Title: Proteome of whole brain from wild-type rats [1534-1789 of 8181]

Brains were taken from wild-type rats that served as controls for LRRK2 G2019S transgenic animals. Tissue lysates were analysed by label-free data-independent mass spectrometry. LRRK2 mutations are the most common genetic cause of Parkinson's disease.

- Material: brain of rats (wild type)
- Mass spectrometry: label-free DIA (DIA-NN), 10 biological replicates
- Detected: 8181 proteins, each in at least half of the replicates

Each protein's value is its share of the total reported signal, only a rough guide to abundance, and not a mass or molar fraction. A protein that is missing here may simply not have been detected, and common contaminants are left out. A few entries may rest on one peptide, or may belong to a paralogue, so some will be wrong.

- Rnf14 [Q3ZAU6] | 76 ppm
- Snrpa (U1 small nuclear ribonucleoprotein A) [Q5U214] | 76 ppm
- Selenoo [A0A0G2K1N9] | 76 ppm
- Car7 [B2RZ61] | 76 ppm
- Cenpv (Centromere protein V) [D4A9A3] | 76 ppm
- Kcnip4 (Kv channel-interacting protein 4) [Q99MG9] | 76 ppm
- Coro2b (Coronin) [F1LMV9] | 76 ppm
- Stx7 (Syntaxin-7) [O70257] | 76 ppm
- Glrx (Glutaredoxin-1) [Q9ESH6] | 76 ppm
- Adam17 (Disintegrin and metalloproteinase domain-containing protein 17) [Q9Z1K9] | 76 ppm
- Dpy30 [G3V946] | 76 ppm
- Abi1 (Abl interactor 1) [Q9QZM5] | 76 ppm
- Ckap5 (Cytoskeleton-associated protein 5) [F1M949] | 75 ppm
- Cdkn1b (Cyclin-dependent kinase inhibitor 1B) [O08769] | 75 ppm
- Wfs1 (Wolframin ER transmembrane glycoprotein) [E9PT53] | 75 ppm
- Klc2 (Kinesin light chain) [B2GV74] | 75 ppm
- Vamp1 (Vesicle-associated membrane protein 1) [Q63666] | 75 ppm
- Snx6 (Sorting nexin) [B5DEY8] | 75 ppm
- Psmd3 [Q5U2S7] | 75 ppm
- Tmx3 (Protein disulfide-isomerase TMX3) [M0R402] | 75 ppm
- Kif5a (Kinesin heavy chain isoform 5A) [Q6QLM7] | 75 ppm
- Dctn3 (Dynactin 3-like 1) [D4A1B8] | 75 ppm
- Hsd17b4 (Peroxisomal multifunctional enzyme type 2) [P97852] | 75 ppm
- Lmnb2 (Lamin B2) [D3ZLC1] | 75 ppm
- Ttc1 (Tetratricopeptide repeat protein 1) [Q66H09] | 74 ppm
- Gna13 (Guanine nucleotide-binding protein subunit alpha-13) [Q6Q7Y5] | 74 ppm
- Atp1b3 (Sodium/potassium-transporting ATPase subunit beta-3) [Q63377] | 74 ppm
- Gpcpd1 (Glycerophosphocholine phosphodiesterase GPCPD1) [Q80VJ4] | 74 ppm
- Ddb1 (Damage-specific DNA binding protein 1) [G3V8T4] | 74 ppm
- Cd200 (OX-2 membrane glycoprotein) [P04218] | 74 ppm, seen in 5 of 10
- Hsd17b12 (Very-long-chain 3-oxoacyl-CoA reductase) [Q6P7R8] | 74 ppm
- Tom1 (Target of myb1 homolog (Chicken)) [Q5XI21] | 74 ppm
- Farsa (Phenylalanine--tRNA ligase alpha subunit) [Q505J8] | 74 ppm
- Uba2 (SUMO-activating enzyme subunit 2) [F1LS72] | 74 ppm
- Fhl1 (Four and a half LIM domains protein 1) [Q9WUH4] | 74 ppm
- Cracdl (CRACD like) [D3ZBU7] | 74 ppm
- Mecp2 (Methyl-CpG-binding protein 2) [Q00566] | 74 ppm
- Csnk1d (Casein kinase I isoform delta) [Q06486] | 74 ppm
- Pck2 (Phosphoenolpyruvate carboxykinase [GTP], mitochondrial) [F1LQJ7] | 74 ppm
- Fhit (Bis(5'-adenosyl)-triphosphatase) [Q9JIX3] | 74 ppm
- Cfap36 (Cilia- and flagella-associated protein 36) [Q4V8E4] | 74 ppm
- Rbbp7 (Histone-binding protein RBBP7) [Q71UF4] | 74 ppm
- Snx5 (Sorting nexin-5) [B1H267] | 74 ppm
- S100a10 (Protein S100-A10) [P05943] | 74 ppm
- Ggt7 (Glutathione hydrolase 7) [Q99MZ4] | 74 ppm
- Dlg3 (Disks large homolog 3) [Q62936] | 74 ppm
- Camkk2 (Calcium/calmodulin-dependent protein kinase kinase 2) [O88831] | 73 ppm
- Agfg1 (Arf-GAP domain and FG repeat-containing protein 1) [Q4KLH5] | 73 ppm
- Ca8 (Carbonic anhydrase-related protein) [Q5PPN4] | 73 ppm
- Arfgef2 (Brefeldin A-inhibited guanine nucleotide-exchange protein 2) [Q7TSU1] | 73 ppm
- Hars1 (Histidine--tRNA ligase, cytoplasmic) [Q4QQV4] | 73 ppm
- Myl6bl1 (Myosin light chain 6B like 1) [D3ZHA7] | 73 ppm
- Cops3 (COP9 signalosome complex subunit 3) [Q68FW9] | 73 ppm
- Stxbp5 (Syntaxin-binding protein 5) [Q9WU70] | 73 ppm
- Them4 (Acyl-coenzyme A thioesterase THEM4) [Q566R0] | 73 ppm
- Clpp (ATP-dependent Clp protease proteolytic subunit) [M0RAD5] | 73 ppm
- Ampd2 (AMP deaminase 2) [Q02356] | 73 ppm
- Cep170 (Centrosomal protein 170) [A0A0G2K315] | 73 ppm
- Pls1 (Plastin 1) [A0A0G2QC04] | 73 ppm
- Hibch (3-hydroxyisobutyryl-CoA hydrolase, mitochondrial) [Q5XIE6] | 73 ppm
- Jpt1 (Jupiter microtubule associated homolog 1) [Q6AXU6] | 73 ppm
- Sf3b1 (Splicing factor 3B subunit 1) [G3V7T6] | 73 ppm
- Txndc9 (Thioredoxin domain-containing protein 9) [Q8K581] | 73 ppm
- Epm2aip1 (EPM2A interacting protein 1) [F1M471] | 73 ppm
- Scg5 (Neuroendocrine protein 7B2) [P27682] | 73 ppm
- Itgb1 (Integrin beta) [A0A0G2JSK5] | 73 ppm
- Pepd (Xaa-Pro dipeptidase) [Q5I0D7] | 73 ppm
- Zfr (Zinc finger RNA-binding protein) [A0A0H2UHJ5] | 73 ppm
- Synj2bp (Synaptojanin-2-binding protein) [Q9WVJ4] | 72 ppm
- Sirt5 (NAD-dependent protein deacylase sirtuin-5, mitochondrial) [Q68FX9] | 72 ppm
- Pccb (Propionyl-CoA carboxylase beta chain, mitochondrial) [P07633] | 72 ppm
- Timm8a (Mitochondrial import inner membrane translocase subunit Tim8 A) [Q9WVA1] | 72 ppm
- Camk2n1 (Calcium/calmodulin-dependent protein kinase II inhibitor 1) [Q9JI15] | 72 ppm
- Gnas (Guanine nucleotide-binding protein G(s) subunit alpha isoforms short) [P63095] | 72 ppm
- Hspb1 (Heat shock protein beta-1) [P42930] | 72 ppm
- Scg3 (Secretogranin-3) [P47868] | 72 ppm
- Arhgef2 (Rho guanine nucleotide exchange factor 2) [Q5FVC2] | 72 ppm
- Grk2 (Beta-adrenergic receptor kinase 1) [P26817] | 72 ppm
- Pip5k1a (Phosphatidylinositol 4-phosphate 5-kinase type-1 alpha) [D3ZSI8] | 72 ppm
- Eea1 (Early endosome antigen 1) [A0A0G2K051] | 72 ppm
- Myo6 (Unconventional myosin-VI) [D4A5I9] | 72 ppm
- Psmc2 (26S proteasome regulatory subunit 7) [G3V7L6] | 72 ppm
- Smap1 (Small ArfGAP 1) [M0RC57] | 72 ppm
- Aco1 (Cytoplasmic aconitate hydratase) [G3V6S2] | 72 ppm
- Macroh2a2 (Core histone macro-H2A) [B1WC28] | 72 ppm
- Cul3 (Cullin-3) [B5DF89] | 72 ppm
- Carhsp1 (Calcium-regulated heat stable protein 1) [Q9WU49] | 72 ppm
- Q5U2Q3 (Ester hydrolase C11orf54 homolog) | 71 ppm
- Wdr47 (WD repeat domain 47) [G3V9M3] | 71 ppm
- Spag9 (C-Jun-amino-terminal kinase-interacting protein 4) [E9PSJ4] | 71 ppm
- Rnf123 (E3 ubiquitin-protein ligase RNF123) [D3ZXK7] | 71 ppm
- Abr (Active breakpoint cluster region-related protein) [A0A0G2JTR4] | 71 ppm
- Sec23a (Protein transport protein SEC23) [B5DFC3] | 71 ppm
- Nipa1 (NIPA magnesium transporter 1) [F1M5J3] | 71 ppm, seen in 9 of 10
- Tfg (TRK-fused gene protein) [Q4R1A4] | 71 ppm
- Chgb (Secretogranin-1) [O35314] | 71 ppm
- Pacsin2 (Protein kinase C and casein kinase substrate in neurons 2 protein) [Q9QY17] | 71 ppm
- Mpc2 (Mitochondrial pyruvate carrier 2) [P38718] | 71 ppm
- Pdcd10 (Programmed cell death protein 10) [Q6NX65] | 71 ppm
- Drg2 (Developmentally regulated GTP binding protein 2) [A0A0G2KAI8] | 71 ppm
- Rpn2 (Dolichyl-diphosphooligosaccharide--protein glycosyltransferase subunit 2) [P25235] | 71 ppm
- Pip4k2c (Phosphatidylinositol 5-phosphate 4-kinase type-2 gamma) [G3V9W5] | 71 ppm
- Htt (Huntingtin) [G3V9P7] | 71 ppm
- Gga1 (Golgi associated, gamma adaptin ear containing, ARF binding protein 1) [Q5FVF3] | 71 ppm
- Iqsec2 (IQ motif and Sec7 domain ArfGEF 2) [A0A0G2JZX5] | 70 ppm
- Adprs (ADP-ribosylhydrolase ARH3) [B0K017] | 70 ppm
- Sgsm1 (Small G protein signaling modulator 1) [D3ZAS2] | 70 ppm
- Hnrnph1 (Heterogeneous nuclear ribonucleoprotein H) [Q8VHV7] | 70 ppm
- Lingo1 [G3V881] | 70 ppm
- Mt-co3 (Cytochrome c oxidase subunit 3) [P05505] | 70 ppm
- Apba1 (Amyloid-beta A4 precursor protein-binding family A member 1) [O35430] | 70 ppm
- Ndrg1 (Protein NDRG1) [Q6JE36] | 70 ppm
- Dnajb2 (LOC689593 protein) [B2RYA8] | 70 ppm
- Psmb3 (Proteasome subunit beta type-3) [P40112] | 70 ppm
- Cops6 (COP9 signalosome complex subunit 6) [D3ZI16] | 70 ppm
- Srm (Spermidine synthase) [Q99MI5] | 70 ppm
- Snph (Syntaphilin) [B5DF41] | 70 ppm
- Fam171a2 (Family with sequence similarity 171, member A2) [D3ZT47] | 70 ppm
- Lin7b (Protein lin-7 homolog B) [Q9Z252] | 70 ppm
- Picalm (Phosphatidylinositol-binding clathrin assembly protein) [Q66SY1] | 70 ppm
- Necab2 (N-terminal EF-hand calcium-binding protein 2) [F1LQY6] | 70 ppm
- Slc25a20 (Mitochondrial carnitine/acylcarnitine carrier protein) [P97521] | 70 ppm
- Aldh1l1 (Cytosolic 10-formyltetrahydrofolate dehydrogenase) [P28037] | 70 ppm
- Col4a1 (Collagen type IV alpha 1 chain) [F1MA59] | 70 ppm
- Rhot1 (Ras homolog gene family member T1) [A0A0G2K777] | 70 ppm
- Plod3 (Multifunctional procollagen lysine hydroxylase and glycosyltransferase LH3) [Q5U367] | 69 ppm
- Nubp1 (Cytosolic Fe-S cluster assembly factor NUBP1) [Q5I0L4] | 69 ppm
- Ppif (Peptidyl-prolyl cis-trans isomerase F, mitochondrial) [P29117] | 69 ppm
- Suclg2 (Succinate--CoA ligase [GDP-forming] subunit beta, mitochondrial) [F1LPV8] | 69 ppm
- Rnf214 (Ring finger protein 214) [D4A3V4] | 69 ppm
- Ppp1r2 (Protein phosphatase inhibitor 2) [P50411] | 69 ppm
- Ppp1cb (Serine/threonine-protein phosphatase PP1-beta catalytic subunit) [P62142] | 69 ppm
- Dcun1d4 (DCN1-like protein) [A0A0G2JUZ4] | 69 ppm
- Tpd52 (Tumor protein D52) [A0A0G2K865] | 69 ppm
- Ube2i (SUMO-conjugating enzyme UBC9) [P63281] | 69 ppm
- Sgta (Small glutamine-rich tetratricopeptide repeat-containing protein alpha) [O70593] | 69 ppm
- Mpp3 (MAGUK p55 subfamily member 3) [O88954] | 69 ppm
- Fam98b (Family with sequence similarity 98, member B) [D4AE02] | 69 ppm
- Ak5 (Adenylate kinase isoenzyme 5) [M0R7U1] | 69 ppm
- Twf2 (Twinfilin actin-binding protein 2) [B0BMY7] | 69 ppm
- Qki (KH domain-containing RNA-binding protein QKI) [Q91XU1] | 69 ppm
- Lgi3 (Leucine-rich repeat LGI family, member 3) [D3ZN61] | 69 ppm
- Sestd1 (SEC14 domain and spectrin repeat-containing protein 1) [B5DFL9] | 68 ppm
- Thtpa (Thiamine-triphosphatase) [Q8CGV7] | 68 ppm
- Vamp7 (Vesicle-associated membrane protein 7) [Q9JHW5] | 68 ppm
- Rock2 (Rho-associated protein kinase) [F1LQT3] | 68 ppm
- Fn3krp (protein-ribulosamine 3-kinase) [B2RYN1] | 68 ppm
- Ppp3cb (Serine/threonine-protein phosphatase 2B catalytic subunit beta isoform) [P20651] | 68 ppm
- Dcx (Neuronal migration protein doublecortin) [Q9ESI7] | 68 ppm
- Actn2 (Actinin alpha 2) [D3ZCV0] | 68 ppm
- Pdcd6 (Programmed cell death protein 6) [G3V7W1] | 68 ppm
- Mtch1 (Mitochondrial carrier homolog 1) [B0BN30] | 68 ppm
- Tjp2 (Tight junction protein 2) [Q3ZB99] | 68 ppm
- Hmgcs1 (Hydroxymethylglutaryl-CoA synthase, cytoplasmic) [P17425] | 68 ppm
- Igsf11 (Immunoglobulin superfamily member 11) [Q5U2P2] | 68 ppm
- Smarce1 (SWI/SNF-related matrix-associated actin-dependent regulator of chromatin subfamily E member 1) [Q56A18] | 68 ppm
- Arhgef12 (Rho guanine nucleotide exchange factor 12) [A0A0G2K860] | 68 ppm
- Gpt (Alanine aminotransferase 1) [P25409] | 68 ppm
- Rictor (RPTOR independent companion of MTOR, complex 2) [F1M4J0] | 68 ppm
- Ipo5 (Importin 5) [D4A781] | 68 ppm
- Adgrb3 (Adhesion G protein-coupled receptor B3) [D4A831] | 67 ppm
- Psmd13 (26S proteasome non-ATPase regulatory subunit 13) [B0BN93] | 67 ppm
- Agpat4 (1-acyl-sn-glycerol-3-phosphate acyltransferase delta) [Q924S1] | 67 ppm
- Ap1g2 (Junctophilin) [D3ZGW2] | 67 ppm
- Mapk10 (Mitogen-activated protein kinase 10) [P49187] | 67 ppm
- Exoc3 (Exocyst complex component 3) [Q62825] | 67 ppm
- Arhgef10 (Rho guanine nucleotide exchange factor 10) [M0R3X3] | 67 ppm
- Cnn3 (Calponin-3) [P37397] | 67 ppm
- Eif5 (Eukaryotic translation initiation factor 5) [Q07205] | 67 ppm
- Kcnj10 (ATP-sensitive inward rectifier potassium channel 10) [P49655] | 67 ppm
- Cirbp (Cold-inducible RNA-binding protein) [P60825] | 67 ppm
- Adam11 (ADAM metallopeptidase domain 11) [A0A1W2Q6C2] | 67 ppm
- Chordc1 (Cysteine and histidine-rich domain-containing protein 1) [D4A4T9] | 67 ppm
- Selenom (Selenoprotein M) [A0A0G2JZZ4] | 67 ppm
- Clasp1 (Cytoplasmic linker associated protein 1) [F1LNR0] | 67 ppm
- Cpt2 (Carnitine O-palmitoyltransferase 2, mitochondrial) [P18886] | 67 ppm
- Neo1 (Neogenin) [P97603] | 67 ppm
- Ctnna1 (Catenin alpha-1) [Q5U302] | 67 ppm
- Nmral1 (NmrA-like family domain-containing protein 1) [P86172] | 67 ppm
- Map3k6 (mitogen-activated protein kinase kinase kinase) [D3ZFL3] | 67 ppm, seen in 9 of 10
- Cyp46a1 (Cyp46a1 protein) [F7EN52] | 67 ppm
- Fbxo6 (F-box only protein 6) [Q923V4] | 67 ppm
- Prmt5 (Protein arginine N-methyltransferase 5) [D4A0E8] | 67 ppm
- Cux1 (Homeobox protein cut-like 1) [P53565] | 67 ppm
- Prmt1 (Protein arginine N-methyltransferase 1) [Q63009] | 67 ppm
- Vps26a (Vacuolar protein sorting-associated protein 26A) [Q6AY86] | 66 ppm
- Sms (Spermine synthase) [Q3MIE9] | 66 ppm
- Strn (Striatin) [P70483] | 66 ppm
- Ntaq1 (Protein N-terminal glutamine amidohydrolase) [Q5BJV9] | 66 ppm
- Reep2 (Receptor expression-enhancing protein) [A0A0G2K1L5] | 66 ppm
- Pnpla6 (Patatin-like phospholipase domain containing 6) [D3ZRF6] | 66 ppm
- Ppp1r9a (Neurabin-1) [O35867] | 66 ppm
- Rpl19 (Large ribosomal subunit protein eL19) [P84100] | 66 ppm
- Farp1 (FERM, ARHGEF and pleckstrin domain-containing protein 1) [F1LYQ8] | 66 ppm
- Osbp (Oxysterol-binding protein) [D4A9D8] | 66 ppm
- Mrpl39 (Large ribosomal subunit protein mL39) [M0R6J0] | 66 ppm
- Lrba (Lipopolysaccharide-responsive and beige-like anchor protein) [A0A0G2JYI0] | 66 ppm
- Mavs (Mitochondrial antiviral-signaling protein) [Q66HG9] | 66 ppm
- Exoc4 (Exocyst complex component 4) [Q62824] | 65 ppm
- Commd10 (COMM domain containing 10) [Q68FS9] | 65 ppm
- Mrpl33 (Large ribosomal subunit protein bL33m) [D4ABL7] | 65 ppm
- Yme1l1 (ATP-dependent zinc metalloprotease YME1L1) [Q925S8] | 65 ppm
- Agl (Glycogen debranching enzyme) [D4AEH9] | 65 ppm
- Abcb7 (Iron-sulfur clusters transporter ABCB7, mitochondrial) [Q704E8] | 65 ppm
- Faf2 (Fas associated factor family member 2) [A0A0G2JTA0] | 65 ppm
- Kif1a (Kinesin-like protein KIF1A) [F1M4A4] | 65 ppm
- Grin1 (Glutamate receptor ionotropic, NMDA 1) [P35439] | 65 ppm
- Manf (Mesencephalic astrocyte-derived neurotrophic factor) [P0C5H9] | 65 ppm
- Sik3 (Serine/threonine-protein kinase SIK3) [M0RD40] | 65 ppm
- Nlgn2 (Neuroligin-2) [Q62888] | 65 ppm
- Ctsa [Q6AYS3] | 65 ppm
- Acss2 (Propionate--CoA ligase) [G3V9U0] | 65 ppm
- Rars1 (Arginine--tRNA ligase, cytoplasmic) [P40329] | 65 ppm
- Ccdc124 (Coiled-coil domain containing 124) [D3ZUL1] | 65 ppm
- Tars1 (threonine--tRNA ligase) [A0A0G2K9V6] | 65 ppm
- Cyth2 (Cytohesin-2) [P63035] | 65 ppm
- Mfn2 (Mitofusin-2) [Q8R500] | 65 ppm
- Rabl6 (RAB, member RAS oncogene family-like 6) [D3ZKQ4] | 64 ppm
- Cpsf6 (Cleavage and polyadenylation specificity factor subunit 6) [D3ZPL1] | 64 ppm
- Armt1 (Damage-control phosphatase ARMT1) [Q6AYT5] | 64 ppm
- Gps1 (G protein pathway suppressor 1) [A0A0G2JT06] | 64 ppm
- Celf2 (CUGBP, Elav-like family member 2) [Z4YNP1] | 64 ppm
- Timm13 (Mitochondrial import inner membrane translocase subunit Tim13) [P62076] | 64 ppm
- Atad1 (Outer mitochondrial transmembrane helix translocase) [Q505J9] | 64 ppm
- Tsnax (Translin-associated protein X) [Q9JHB5] | 64 ppm
- Abhd11 (sn-1-specific diacylglycerol lipase ABHD11) [D3ZXK4] | 64 ppm
- Cdipt (CDP-diacylglycerol--inositol 3-phosphatidyltransferase) [P70500] | 64 ppm
- Acot1 (Acyl-coenzyme A thioesterase 1) [O88267] | 64 ppm
- Exoc6b (Exocyst complex component) [A0A0G2JYR1] | 64 ppm
- Atp6v1g1 (V-type proton ATPase subunit G) [B2GUV5] | 64 ppm
- Fdxr (NADPH:adrenodoxin oxidoreductase, mitochondrial) [P56522] | 64 ppm
- Slc20a2 (Sodium-dependent phosphate transporter 2) [Q63488] | 64 ppm
- Rab4b (Ras-related protein Rab-4B) [P51146] | 64 ppm
- Ssb (Lupus La protein homolog) [P38656] | 64 ppm
- Atp8a2 (Phospholipid-transporting ATPase) [D4A3X6] | 64 ppm
- Eml1 (Echinoderm microtubule-associated protein-like 1) [Q4V8C3] | 63 ppm
- Denr (Density-regulated protein) [D3ZU54] | 63 ppm
- Dbt (Dihydrolipoamide acetyltransferase component of pyruvate dehydrogenase complex) [B2GV15] | 63 ppm
- Lamtor4 (Ragulator complex protein LAMTOR4) [D4AD29] | 63 ppm
- Asah1 (Acid ceramidase) [Q6P7S1] | 63 ppm
- Tcp11l1 (T-complex 11 like 1) [F1M9Y7] | 63 ppm
- Anp32e (Acidic leucine-rich nuclear phosphoprotein 32 family member E) [Q5XIE0] | 63 ppm
- Tsn (Translin) [Q71SY3] | 63 ppm
- Nucb1 (Nucleobindin-1) [Q63083] | 63 ppm
- Plekha5 (Pleckstrin homology domain containing A5) [E9PTG5] | 63 ppm
- Exoc5 (Exocyst complex component 5) [P97878] | 63 ppm
- Hdac11 (Histone deacetylase 11) [B2GUW3] | 63 ppm
- Penk (Proenkephalin-A) [P04094] | 63 ppm
- Pak4 (non-specific serine/threonine protein kinase) [B5DF62] | 63 ppm
- Rasal1 (RAS protein activator like 1) [D3ZHY9] | 63 ppm
- Caprin1 (Caprin-1) [Q5M9G3] | 63 ppm
- Zwint (Outer kinetochore KNL1 complex subunit ZWINT) [Q8VIL3] | 63 ppm
- Pcbd1 (Pterin-4-alpha-carbinolamine dehydratase) [P61459] | 63 ppm
- Vps51 (Vacuolar protein sorting-associated protein 51 homolog) [F1M4I4] | 63 ppm
- Dhrs7 (Dehydrogenase/reductase 7) [D4A0T8] | 63 ppm
- Zc2hc1a (Zinc finger C2HC domain-containing protein 1A) [A0A0G2K782] | 63 ppm